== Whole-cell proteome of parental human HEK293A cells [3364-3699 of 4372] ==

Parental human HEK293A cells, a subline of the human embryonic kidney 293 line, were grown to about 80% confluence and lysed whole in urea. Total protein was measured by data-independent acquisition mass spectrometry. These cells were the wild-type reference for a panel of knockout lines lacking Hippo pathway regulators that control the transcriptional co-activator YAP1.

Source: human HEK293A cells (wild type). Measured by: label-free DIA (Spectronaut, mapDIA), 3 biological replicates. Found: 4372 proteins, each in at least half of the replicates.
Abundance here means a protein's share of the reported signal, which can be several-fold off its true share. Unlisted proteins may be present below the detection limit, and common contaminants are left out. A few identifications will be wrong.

• PSME3-interacting protein (PSME3IP1)  24 ppm
• Beta-galactosidase-1-like protein 2 (GLB1L2)  24 ppm
• Sphingomyelin phosphodiesterase 4 (SMPD4)  24 ppm
• Protein tyrosine phosphatase type IVA 2 (PTP4A2)  24 ppm
• Serine/threonine-protein kinase TAO1 (TAOK1)  24 ppm
• Dual specificity mitogen-activated protein kinase kinase 7 (MAP2K7)  24 ppm
• Man(5)GlcNAc(2)-PP-dolichol translocation protein RFT1 (RFT1)  24 ppm
• Condensin-2 complex subunit G2 (NCAPG2)  24 ppm
• Heme oxygenase 1 (HMOX1)  24 ppm
• Nuclear receptor coactivator 5 (NCOA5)  24 ppm
• Active breakpoint cluster region-related protein (ABR)  24 ppm
• Selenocysteine-specific elongation factor (EEFSEC)  24 ppm
• Excitatory amino acid transporter 1 (SLC1A3)  24 ppm
• Rho guanine nucleotide exchange factor 12 (ARHGEF12)  24 ppm
• Armadillo repeat-containing protein 10 (ARMC10)  24 ppm
• Golgin subfamily A member 7 (GOLGA7)  24 ppm
• Mediator of RNA polymerase II transcription subunit 8 (MED8)  24 ppm
• Intermembrane lipid transfer protein VPS13C (VPS13C)  24 ppm
• Transcription intermediary factor 1-alpha (TRIM24)  24 ppm
• Dihydroorotate dehydrogenase (quinone), mitochondrial (DHODH)  24 ppm
• Inverted formin-2 (INF2)  24 ppm
• Translation factor GUF1, mitochondrial (GUF1)  24 ppm
• Carnosine N-methyltransferase (CARNMT1)  24 ppm
• Syntaxin-16 (STX16)  24 ppm
• Protein PRRC2B (PRRC2B)  23 ppm
• Transforming acidic coiled-coil-containing protein 1 (TACC1)  23 ppm
• Rho-related GTP-binding protein RhoB (RHOB)  23 ppm
• RNA polymerase II-associated protein 1 (RPAP1)  23 ppm
• Haloacid dehalogenase-like hydrolase domain-containing protein 3 (HDHD3)  23 ppm
• CGG triplet repeat-binding protein 1 (CGGBP1)  23 ppm
• COMM domain-containing protein 4 (COMMD4)  23 ppm
• Conserved oligomeric Golgi complex subunit 8 (COG8)  23 ppm
• Kelch-like ECH-associated protein 1 (KEAP1)  23 ppm
• Alpha-N-acetylgalactosaminidase (NAGA)  23 ppm
• Serine/threonine-protein kinase 11-interacting protein (STK11IP)  23 ppm
• Rho guanine nucleotide exchange factor 18 (ARHGEF18)  23 ppm
• Junction plakoglobin (JUP)  23 ppm
• Ufm1-specific protease 2 (UFSP2)  23 ppm
• HEAT repeat-containing protein 5B (HEATR5B)  23 ppm
• Phosphatidylinositol 4-kinase alpha (PI4KA)  23 ppm
• Ankyrin repeat and SOCS box protein 6 (ASB6)  23 ppm
• Exocyst complex component 7 (EXOC7)  23 ppm
• Esterase OVCA2 (OVCA2)  23 ppm
• Ankyrin repeat and LEM domain-containing protein 2 (ANKLE2)  23 ppm
• Large ribosomal subunit protein uL29m (MRPL47)  23 ppm
• Autophagy-related protein 2 homolog B (ATG2B)  23 ppm
• Outer kinetochore KNL1 complex subunit ZWINT (ZWINT)  23 ppm
• Intracellular hyaluronan-binding protein 4 (HABP4)  23 ppm
• Elongator complex protein 2 (ELP2)  23 ppm
• Mitochondrial amidoxime-reducing component 1 (MTARC1)  23 ppm
• ATPase family gene 2 protein homolog B (AFG2B)  23 ppm
• Calcium/calmodulin-dependent protein kinase type II subunit delta (CAMK2D)  23 ppm
• Scaffold attachment factor B2 (SAFB2)  23 ppm
• Chromodomain-helicase-DNA-binding protein 8 (CHD8)  23 ppm
• Activity-dependent neuroprotector homeobox protein (ADNP)  23 ppm
• Homer protein homolog 1 (HOMER1)  23 ppm
• RNA-binding protein Musashi homolog 2 (MSI2)  23 ppm
• Ubiquitin carboxyl-terminal hydrolase 48 (USP48)  23 ppm
• Transcription termination factor 2 (TTF2)  23 ppm
• N-alpha-acetyltransferase 16, NatA auxiliary subunit (NAA16)  23 ppm
• E1A-binding protein p400 (EP400)  23 ppm
• Uncharacterized protein KIAA2013 (KIAA2013)  23 ppm
• Cilia- and flagella-associated protein 298 (CFAP298)  23 ppm
• Checkpoint protein HUS1 (HUS1)  23 ppm
• NHS-like protein 3 (NHSL3)  23 ppm
• Sphingolipid delta(4)-desaturase DES1 (DEGS1)  23 ppm
• PCI domain-containing protein 2 (PCID2)  23 ppm
• 7-methylguanosine phosphate-specific 5'-nucleotidase (NT5C3B)  22 ppm
• Alpha-synuclein (SNCA)  22 ppm
• Small ribosomal subunit protein bS16m (MRPS16)  22 ppm
• G2/mitotic-specific cyclin-B2 (CCNB2)  22 ppm
• Cytochrome b-245 light chain (CYBA)  22 ppm
• Multifunctional procollagen lysine hydroxylase and glycosyltransferase LH3 (PLOD3)  22 ppm
• WD repeat and HMG-box DNA-binding protein 1 (WDHD1)  22 ppm
• RNA-binding protein with multiple splicing (RBPMS)  22 ppm
• Spliceosome-associated protein CWC27 homolog (CWC27)  22 ppm
• Collagen alpha-1(VI) chain (COL6A1)  22 ppm
• Plasma alpha-L-fucosidase (FUCA2)  22 ppm
• Progranulin (GRN)  22 ppm
• Protein FAM76B (FAM76B)  22 ppm
• E3 ubiquitin-protein ligase RNF213 (RNF213)  22 ppm
• Mitochondrial import inner membrane translocase subunit Tim10 (TIMM10)  22 ppm
• Pleckstrin homology domain-containing family A member 1 (PLEKHA1)  22 ppm
• Huntingtin-interacting protein 1 (HIP1)  22 ppm
• Histidine--tRNA ligase, mitochondrial (HARS2)  22 ppm
• Phosphatidate cytidylyltransferase, mitochondrial (TAMM41)  22 ppm
• Nucleolar protein 58 (NOP58)  22 ppm
• Glutathione S-transferase C-terminal domain-containing protein (GSTCD)  22 ppm
• SH3 and PX domain-containing protein 2B (SH3PXD2B)  22 ppm
• Signal transducing adapter molecule 1 (STAM)  22 ppm
• Mitochondrial amidoxime reducing component 2 (MTARC2)  22 ppm
• tRNA (cytidine(32)/guanosine(34)-2'-O)-methyltransferase (FTSJ1)  22 ppm
• Elongation factor 1-alpha 2 (EEF1A2)  22 ppm
• 2-methoxy-6-polyprenyl-1,4-benzoquinol methylase, mitochondrial (COQ5)  22 ppm
• Metal transporter CNNM3 (CNNM3)  22 ppm
• Carnitine O-palmitoyltransferase 1, liver isoform (CPT1A)  22 ppm
• Ubiquitin-conjugating enzyme E2 variant 3 (UEVLD)  22 ppm
• Transmembrane 7 superfamily member 3 (TM7SF3)  22 ppm
• Cyclin-dependent kinase 16 (CDK16)  22 ppm
• Equilibrative nucleoside transporter 1 (SLC29A1)  22 ppm
• mRNA-decapping enzyme 1A (DCP1A)  22 ppm
• PCNA-associated factor (PCLAF)  22 ppm
• Complex I intermediate-associated protein 30, mitochondrial (NDUFAF1)  22 ppm
• Adenylyl cyclase-associated protein 2 (CAP2)  22 ppm
• FHF complex subunit HOOK interacting protein 2A (FHIP2A)  22 ppm
• TLC domain-containing protein 4 (TLCD4)  22 ppm
• Elongator complex protein 6 (ELP6)  22 ppm
• Conserved oligomeric Golgi complex subunit 2 (COG2)  22 ppm
• Signal peptidase complex catalytic subunit SEC11C (SEC11C)  22 ppm
• N-alpha-acetyltransferase 20 (NAA20)  21 ppm
• Casein kinase I isoform epsilon (CSNK1E)  21 ppm
• Iron-sulfur cluster assembly enzyme ISCU (ISCU)  21 ppm
• TBC1 domain family member 10B (TBC1D10B)  21 ppm
• T-cell immunomodulatory protein (ITFG1)  21 ppm
• DnaJ homolog subfamily C member 17 (DNAJC17)  21 ppm
• Anaphase-promoting complex subunit 5 (ANAPC5)  21 ppm
• CLIP-associating protein 2 (CLASP2)  21 ppm
• WD repeat-containing protein 44 (WDR44)  21 ppm
• Small ribosomal subunit protein mS33 (MRPS33)  21 ppm
• Cdc42 effector protein 1 (CDC42EP1)  21 ppm
• AT-rich interactive domain-containing protein 3A (ARID3A)  21 ppm
• tRNA (guanine-N(7)-)-methyltransferase non-catalytic subunit WDR4 (WDR4)  21 ppm
• Nuclear factor NF-kappa-B p105 subunit (NFKB1)  21 ppm
• Centrosomal protein of 97 kDa (CEP97)  21 ppm
• Leucine-zipper-like transcriptional regulator 1 (LZTR1)  21 ppm
• Dynein light chain Tctex-type 1 (DYNLT1)  21 ppm
• Insulin receptor (INSR)  21 ppm
• BRISC complex subunit Abraxas 2 (ABRAXAS2)  21 ppm
• Exportin-1 (XPO1)  21 ppm
• Serine/threonine-protein phosphatase 2A 56 kDa regulatory subunit gamma isoform (PPP2R5C)  21 ppm
• Dolichol kinase (DOLK)  21 ppm
• Catenin beta-1 (CTNNB1)  21 ppm
• Gem-associated protein 6 (GEMIN6)  21 ppm
• Brefeldin A-inhibited guanine nucleotide-exchange protein 2 (ARFGEF2)  21 ppm
• Stearoyl-CoA desaturase 5 (SCD5)  21 ppm
• Multiple myeloma tumor-associated protein 2 (MMTAG2)  21 ppm
• Thymocyte nuclear protein 1 (THYN1)  21 ppm
• DNA repair protein XRCC3 (XRCC3)  21 ppm
• GMP reductase 2 (GMPR2)  21 ppm
• ATP-binding cassette sub-family C member 4 (ABCC4)  21 ppm
• Citron Rho-interacting kinase (CIT)  21 ppm
• LON peptidase N-terminal domain and RING finger protein 2 (LONRF2)  21 ppm
• Trophoblast glycoprotein (TPBG)  21 ppm
• Conserved oligomeric Golgi complex subunit 1 (COG1)  21 ppm
• 4-aminobutyrate aminotransferase, mitochondrial (ABAT)  20 ppm
• AT-rich interactive domain-containing protein 1B (ARID1B)  20 ppm
• Menin (MEN1)  20 ppm
• COMM domain-containing protein 5 (COMMD5)  20 ppm
• Serine/threonine-protein kinase PLK1 (PLK1)  20 ppm, seen in 2 of 3
• DNA-directed RNA polymerase II subunit RPB1 (POLR2A)  20 ppm
• Mitochondrial ribosome-associated GTPase 1 (MTG1)  20 ppm
• OTU domain-containing protein 4 (OTUD4)  20 ppm
• 5'-AMP-activated protein kinase catalytic subunit alpha-2 (PRKAA2)  20 ppm
• Arrestin domain-containing protein 1 (ARRDC1)  20 ppm
• DNA-directed RNA polymerase III subunit RPC3 (POLR3C)  20 ppm
• Nuclear cap-binding protein subunit 1 (NCBP1)  20 ppm
• Medium-chain acyl-CoA ligase ACSF2, mitochondrial (ACSF2)  20 ppm
• Uridine-cytidine kinase-like 1 (UCKL1)  20 ppm
• Anaphase-promoting complex subunit 10 (ANAPC10)  20 ppm
• Filamin-binding LIM protein 1 (FBLIM1)  20 ppm
• Mitochondrial import inner membrane translocase subunit Tim21 (TIMM21)  20 ppm
• Serine protease FAM111B (FAM111B)  20 ppm
• mRNA export factor GLE1 (GLE1)  20 ppm
• Myelin expression factor 2 (MYEF2)  20 ppm
• Protein NEDD1 (NEDD1)  20 ppm
• Forkhead box protein K2 (FOXK2)  20 ppm
• Delta(14)-sterol reductase TM7SF2 (TM7SF2)  20 ppm
• Heat shock 70 kDa protein 13 (HSPA13)  20 ppm
• Nucleoside diphosphate kinase homolog 7 (NME7)  20 ppm
• DDB1- and CUL4-associated factor 11 (DCAF11)  20 ppm
• Mediator of RNA polymerase II transcription subunit 23 (MED23)  20 ppm
• Soluble calcium-activated nucleotidase 1 (CANT1)  20 ppm
• Arginine and glutamate-rich protein 1 (ARGLU1)  20 ppm
• Glutathione peroxidase 1 (GPX1)  20 ppm
• Methionine synthase reductase (MTRR)  20 ppm
• Ras GTPase-activating-like protein IQGAP2 (IQGAP2)  20 ppm
• HIRA-interacting protein 3 (HIRIP3)  20 ppm
• Origin recognition complex subunit 4 (ORC4)  20 ppm
• RING-type E3 ubiquitin-protein ligase PPIL2 (PPIL2)  20 ppm
• Transmembrane anterior posterior transformation protein 1 homolog (TAPT1)  20 ppm
• Zinc finger MYM-type protein 2 (ZMYM2)  20 ppm
• Nucleolar GTP-binding protein 2 (GNL2)  20 ppm
• Probable tRNA(His) guanylyltransferase (THG1L)  20 ppm
• Transcriptional activator protein Pur-alpha (PURA)  20 ppm
• Lipoamide acyltransferase component of branched-chain alpha-keto acid dehydrogenase complex, mitochondrial (DBT)  20 ppm
• Tapasin (TAPBP)  20 ppm
• Genetic suppressor element 1 (GSE1)  20 ppm
• Cell cycle checkpoint control protein RAD9A (RAD9A)  20 ppm
• Tight junction-associated protein 1 (TJAP1)  20 ppm
• TBC1 domain family member 1 (TBC1D1)  20 ppm
• Phosphatidylserine decarboxylase proenzyme, mitochondrial (PISD)  20 ppm
• Eukaryotic translation initiation factor 4E type 2 (EIF4E2)  20 ppm
• RWD domain-containing protein 4 (RWDD4)  20 ppm
• Atlastin-2 (ATL2)  20 ppm
• Cystathionine gamma-lyase (CTH)  19 ppm
• RILP-like protein 1 (RILPL1)  19 ppm
• Zinc finger and BTB domain-containing protein 10 (ZBTB10)  19 ppm
• Serine/threonine-protein phosphatase 6 regulatory ankyrin repeat subunit A (ANKRD28)  19 ppm
• Zinc finger protein 185 (ZNF185)  19 ppm
• Mitochondrial fission factor (MFF)  19 ppm
• Exonuclease 3'-5' domain-containing protein 2 (EXD2)  19 ppm
• Protein zyg-11 homolog B (ZYG11B)  19 ppm
• Secernin-3 (SCRN3)  19 ppm
• RNA N(6)-adenosine-methyltransferase METTL16 (METTL16)  19 ppm
• Anillin (ANLN)  19 ppm
• mRNA-capping enzyme (RNGTT)  19 ppm
• TIMELESS-interacting protein (TIPIN)  19 ppm
• All trans-polyprenyl-diphosphate synthase PDSS2 (PDSS2)  19 ppm
• Splicing factor YJU2 (YJU2)  19 ppm
• V-type proton ATPase 116 kDa subunit a 2 (ATP6V0A2)  19 ppm
• Tumor protein p63-regulated gene 1-like protein (TPRG1L)  19 ppm, seen in 2 of 3
• Endothelin-converting enzyme 1 (ECE1)  19 ppm
• Protein argonaute-1 (AGO1)  19 ppm
• WD repeat domain phosphoinositide-interacting protein 4 (WDR45)  19 ppm
• E3 ubiquitin-protein ligase RBBP6 (RBBP6)  19 ppm
• Histone-lysine N-methyltransferase EHMT2 (EHMT2)  19 ppm
• Natural cytotoxicity triggering receptor 3 ligand 1 (NCR3LG1)  19 ppm
• Protein Hook homolog 1 (HOOK1)  19 ppm
• Chloride channel CLIC-like protein 1 (CLCC1)  19 ppm
• Cytotoxic granule associated RNA binding protein TIA1 (TIA1)  19 ppm
• Beta-2-microglobulin (B2M)  19 ppm
• Tumor protein D53 (TPD52L1)  19 ppm
• Ras-related protein Rab-8A (RAB8A)  19 ppm
• Glycogen synthase kinase-3 alpha (GSK3A)  19 ppm
• Importin-13 (IPO13)  19 ppm
• Mitochondrial fission regulator 1-like (MTFR1L)  19 ppm
• Protein VAC14 homolog (VAC14)  19 ppm
• NAD-capped RNA hydrolase NUDT12 (NUDT12)  19 ppm
• Neuroguidin (NGDN)  19 ppm
• Protein disulfide-isomerase A5 (PDIA5)  19 ppm
• Rho GTPase-activating protein 18 (ARHGAP18)  19 ppm
• Caspase-8 (CASP8)  19 ppm
• 3-hydroxyisobutyryl-CoA hydrolase, mitochondrial (HIBCH)  19 ppm
• Anoctamin-6 (ANO6)  19 ppm
• Histone-lysine N-methyltransferase 2D (KMT2D)  19 ppm
• YEATS domain-containing protein 4 (YEATS4)  19 ppm
• Inositol-tetrakisphosphate 1-kinase (ITPK1)  19 ppm
• E3 ubiquitin-protein ligase RNF14 (RNF14)  19 ppm
• F-box/LRR-repeat protein 20 (FBXL20)  19 ppm
• Kinetochore protein NDC80 homolog (NDC80)  19 ppm
• RNA-binding protein 5 (RBM5)  19 ppm
• ERI1 exoribonuclease 3 (ERI3)  19 ppm
• Rapamycin-insensitive companion of mTOR (RICTOR)  18 ppm
• DNA-directed RNA polymerase III subunit RPC2 (POLR3B)  18 ppm
• 1-acyl-sn-glycerol-3-phosphate acyltransferase beta (AGPAT2)  18 ppm
• Interferon-related developmental regulator 2 (IFRD2)  18 ppm
• Probable RNA-binding protein 19 (RBM19)  18 ppm
• Nucleolar and spindle-associated protein 1 (NUSAP1)  18 ppm
• Citramalyl-CoA lyase, mitochondrial (CLYBL)  18 ppm
• Zinc finger CCCH-type with G patch domain-containing protein (ZGPAT)  18 ppm
• U8 snoRNA-decapping enzyme (NUDT16)  18 ppm
• Apolipoprotein L2 (APOL2)  18 ppm
• DNA-directed RNA polymerases I and III subunit RPAC2 (POLR1D)  18 ppm
• Serine/threonine-protein kinase 3 (STK3)  18 ppm
• Alpha-1,6-mannosyl-glycoprotein 2-beta-N-acetylglucosaminyltransferase (MGAT2)  18 ppm
• DNA excision repair protein ERCC-1 (ERCC1)  18 ppm
• Apoptotic protease-activating factor 1 (APAF1)  18 ppm
• Heat shock 70 kDa protein 12A (HSPA12A)  18 ppm
• M-phase phosphoprotein 8 (MPHOSPH8)  18 ppm
• CCA tRNA nucleotidyltransferase 1, mitochondrial (TRNT1)  18 ppm
• Ashwin (C2orf49)  18 ppm
• Methionine--tRNA ligase, mitochondrial (MARS2)  18 ppm
• Protein AF1q (MLLT11)  18 ppm
• FAD synthase (FLAD1)  18 ppm
• Mediator of RNA polymerase II transcription subunit 30 (MED30)  18 ppm
• Volume-regulated anion channel subunit LRRC8A (LRRC8A)  18 ppm
• Gasdermin-E (GSDME)  18 ppm
• Metaxin-2 (MTX2)  18 ppm
• H/ACA ribonucleoprotein complex subunit 2 (NHP2)  18 ppm, seen in 2 of 3
• Brefeldin A-inhibited guanine nucleotide-exchange protein 1 (ARFGEF1)  18 ppm
• AP-1 complex subunit gamma-like 2 (AP1G2)  18 ppm
• Protein farnesyltransferase subunit beta (FNTB)  18 ppm
• Large ribosomal subunit protein bL35m (MRPL35)  18 ppm
• Endoribonuclease Dicer (DICER1)  18 ppm
• Protein wntless homolog (WLS)  18 ppm
• Spindlin interactor and repressor of chromatin-binding protein (SPINDOC)  18 ppm
• Phosphoinositide 3-kinase regulatory subunit 4 (PIK3R4)  18 ppm
• TAF6-like RNA polymerase II p300/CBP-associated factor-associated factor 65 kDa subunit 6L (TAF6L)  18 ppm
• Vesicle-associated membrane protein 8 (VAMP8)  18 ppm
• WW domain-binding protein 2 (WBP2)  17 ppm
• GDP-fucose protein O-fucosyltransferase 2 (POFUT2)  17 ppm
• 5'-AMP-activated protein kinase subunit beta-1 (PRKAB1)  17 ppm
• G protein-coupled receptor kinase 6 (GRK6)  17 ppm
• Histone deacetylase complex subunit SAP18 (SAP18)  17 ppm
• Helicase-like transcription factor (HLTF)  17 ppm
• Helicase SRCAP (SRCAP)  17 ppm
• Ubiquitin-conjugating enzyme E2 G2 (UBE2G2)  17 ppm
• Mediator of RNA polymerase II transcription subunit 10 (MED10)  17 ppm
• NAD-dependent protein deacetylase sirtuin-3, mitochondrial (SIRT3)  17 ppm
• Exocyst complex component 5 (EXOC5)  17 ppm
• WD repeat-containing protein 3 (WDR3)  17 ppm
• Cytochrome c oxidase subunit 7A2-like, mitochondrial (COX7A2L)  17 ppm
• Transmembrane protein 106B (TMEM106B)  17 ppm
• Proton-coupled zinc antiporter SLC30A1 (SLC30A1)  17 ppm
• Myotubularin-related protein 12 (MTMR12)  17 ppm
• Sentrin-specific protease 3 (SENP3)  17 ppm, seen in 2 of 3
• Zinc finger protein 579 (ZNF579)  17 ppm
• Zinc finger protein 346 (ZNF346)  17 ppm
• Mitochondrial ribonuclease P catalytic subunit (PRORP)  17 ppm
• Guided entry of tail-anchored proteins factor CAMLG (CAMLG)  17 ppm
• DNA-binding protein REPIN1 (REPIN1)  17 ppm
• Ral GTPase-activating protein subunit beta (RALGAPB)  17 ppm
• Serine/threonine-protein phosphatase 2A 65 kDa regulatory subunit A beta isoform (PPP2R1B)  17 ppm
• Estradiol 17-beta-dehydrogenase 11 (HSD17B11)  17 ppm
• Glycosyltransferase 8 domain-containing protein 1 (GLT8D1)  17 ppm
• NBAS subunit of NRZ tethering complex (NBAS)  17 ppm
• Zinc transporter 6 (SLC30A6)  17 ppm
• Protein Njmu-R1 (C17orf75)  17 ppm
• Protein C10 (C12orf57)  17 ppm
• LIM domain only protein 7 (LMO7)  17 ppm
• Protein TMED8 (TMED8)  17 ppm
• Constitutive coactivator of peroxisome proliferator-activated receptor gamma (FAM120B)  17 ppm
• Serine/threonine-protein kinase VRK2 (VRK2)  17 ppm
• Ras-related protein Rab-31 (RAB31)  17 ppm
• DnaJ homolog subfamily C member 5 (DNAJC5)  17 ppm
• Cytochrome c oxidase assembly protein COX11, mitochondrial (COX11)  17 ppm
• RUN and FYVE domain-containing protein 2 (RUFY2)  17 ppm
• Signal transducing adapter molecule 2 (STAM2)  17 ppm
• Thioredoxin, mitochondrial (TXN2)  17 ppm
• Catechol O-methyltransferase domain-containing protein 1 (COMTD1)  17 ppm
• Uncharacterized protein C6orf47 (C6orf47)  17 ppm
• Kelch-like protein 42 (KLHL42)  17 ppm
• Protein YIPF5 (YIPF5)  17 ppm
• Biogenesis of lysosome-related organelles complex 1 subunit 1 (BLOC1S1)  17 ppm
• Rho guanine nucleotide exchange factor 6 (ARHGEF6)  17 ppm
• Condensin-2 complex subunit H2 (NCAPH2)  16 ppm
• Activating signal cointegrator 1 (TRIP4)  16 ppm
• Protein AATF (AATF)  16 ppm
• Mediator of RNA polymerase II transcription subunit 28 (MED28)  16 ppm
• MOB kinase activator 2 (MOB2)  16 ppm
• Methylsterol monooxygenase 1 (MSMO1)  16 ppm
• Ras-related protein Rab-2B (RAB2B)  16 ppm
• [Pyruvate dehydrogenase (acetyl-transferring)] kinase isozyme 1, mitochondrial (PDK1)  16 ppm
• Selenocysteine lyase (SCLY)  16 ppm
• Tripartite motif-containing protein 26 (TRIM26)  16 ppm
• CDP-diacylglycerol--glycerol-3-phosphate 3-phosphatidyltransferase, mitochondrial (PGS1)  16 ppm